**Caenorhabditis elegans scm-1 Secretory carrier-associated membrane protein [G5EED5]**

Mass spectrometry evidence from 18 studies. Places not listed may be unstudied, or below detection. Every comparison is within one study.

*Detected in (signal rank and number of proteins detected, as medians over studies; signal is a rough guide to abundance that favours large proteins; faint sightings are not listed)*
- embryo; #1000 of 1900 (1 study)
- whole organism; #1700 of 4000 (6 studies, 350 to 2600)
- larva; #1600 of 3300 (1 study)
- young adult; #2200 of 5200 (2 studies, 1900 to 2500)
- whole animal; #2200 of 5000 (3 studies, 1900 to 2600)
- dauer larva; #2000 of 3100 (1 study)
- whole body; #2900 of 5100 (4 studies, 2200 to 3000)

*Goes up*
- adult day 10 vs adult day 1 — single whole adult Caenorhabditis elegans worms — 2.5x (n=10)
- adult day 5 vs adult day 1 — single whole adult Caenorhabditis elegans worms — 3x (n=11)

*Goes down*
- added Sip1 vs no added chaperone — insoluble fraction of lysate from non-synchronized hsp-17 deletion Caenorhabditis elegans heated at 37 °C — 1.6x (n=4)